A0A0K8RNP8 Putative splicing factor sc35 in Ixodes ricinus

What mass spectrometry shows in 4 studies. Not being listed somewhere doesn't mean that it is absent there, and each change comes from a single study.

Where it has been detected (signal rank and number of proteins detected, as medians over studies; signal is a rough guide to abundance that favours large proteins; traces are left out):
- eggs | #96 of 210 (1 study)
- midgut | #240 of 800 (3 studies, 220 to 430)

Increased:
- 6 days after detachment vs unfed [midgut of adult female Ixodes ricinus ticks]: 1.8-fold (n=3)